# IGKV3-11 Immunoglobulin kappa variable 3-11 in Homo sapiens

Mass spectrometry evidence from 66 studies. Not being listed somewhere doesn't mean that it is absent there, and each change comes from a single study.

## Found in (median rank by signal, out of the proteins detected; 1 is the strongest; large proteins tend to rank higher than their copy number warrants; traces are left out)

- drain fluid	no. 11 of 1500 (1 study)
- ovarian tumor	no. 77 of 7300 (1 study)
- carotid atherosclerotic plaque	no. 80 of 4400 (1 study)
- skull	no. 120 of 3300 (1 study)
- blood serum	no. 40 of 350 (12 studies, middle half 36 to 56)
- thoracic aorta	no. 400 of 6800 (1 study)
- aqueous humor	no. 140 of 890 (2 studies, 100 to 180)
- saliva	no. 140 of 800 (4 studies, 55 to 430)
- tear fluid	no. 280 of 3000 (3 studies, 27 to 660)
- blood	no. 160 of 760 (2 studies, 70 to 250)
- breast	no. 200 of 1100 (2 studies, 68 to 340)
- gingival crevicular fluid	no. 200 of 880 (1 study)
- cerebrospinal fluid (Homo sapiens with Streptococcus pneumoniae)	no. 100 of 160 (1 study)
- wound fluid	no. 230 of 750 (1 study)
- colon submucosa/wall	no. 500 of 3000 (1 study)
- lymph node	no. 420 of 2000 (1 study)
- vagina (microbial community with Homo sapiens)	no. 210 of 520 (1 study)
- bile duct	no. 310 of 880 (1 study)
- lymph	no. 170 of 250 (1 study)
- urinary bladder	no. 720 of 4600 (1 study)
- sonicate fluid	no. 590 of 2700 (1 study)
- semen	no. 480 of 1800 (1 study)
- left ventricle myocardium	no. 620 of 2800 (1 study)
- intestine	no. 590 of 2600 (1 study)
- prefrontal cortex	no. 1200 of 8500 (1 study)
- myocardium	no. 1100 of 6000 (1 study)
- thyroid	no. 620 of 1900 (2 studies, 600 to 650)
- skeletal muscle fibers	no. 790 of 2700 (2 studies, 720 to 850)
- bronchoalveolar lavage fluid	no. 720 of 2000 (3 studies, 31 to 870)
- mammary gland	no. 590 of 950 (1 study)
- coronary artery	no. 570 of 880 (1 study)
- melanoma	no. 1600 of 6100 (2 studies, 140 to 3000)
- tonsil	no. 1600 of 5000 (1 study)
- skin	no. 1600 of 3600 (2 studies, 1400 to 1800)
- pancreatic neuroendocrine neoplasm	no. 4600 of 7000 (1 study)

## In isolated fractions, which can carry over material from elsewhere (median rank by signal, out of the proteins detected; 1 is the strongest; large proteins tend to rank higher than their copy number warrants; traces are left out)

- saliva, extracellular vesicles	no. 90 of 660 (1 study)
- adipocytes, extracellular vesicles	no. 130 of 920 (1 study)
- blood serum, depleted of abundant proteins	no. 110 of 490 (4 studies, 14 to 160)
- liver, microsomes	no. 360 of 3800 (1 study)
- liver, low-speed pellet	no. 450 of 3600 (1 study)
- cerebrospinal fluid, extracellular vesicles	no. 290 of 1300 (1 study)
- lung, soluble fraction	no. 500 of 2300 (1 study)

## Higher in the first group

- intestinal biopsies (ileum or colon) from newly diagnosed, treatment-naive patients and healthy controls; Crohn's disease vs healthy control: 2.4x (n=67)
- urine of adult people; CKD stage 3 vs healthy controls: 4.1x (n=6)
- urine of adult people; CKD stage 5 vs healthy controls: 4.4x (n=6)
- urine of adult people; CKD stage 5 vs CKD stage 1: 2.4x (n=9)
- tissue-engineered human veins; reconditioning with whole blood vs decellularized: 4.1x (n=15)

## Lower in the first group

- full-thickness skin biopsies from leg wounds of healthy older adults; 2 days after wounding vs 1 day after wounding: 1.4x (n=14)

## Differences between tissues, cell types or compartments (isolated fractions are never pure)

- Homo sapiens extracellular vesicles; adipocyte-fraction EVs vs stromal vascular fraction EVs: 2.8x higher (n=11)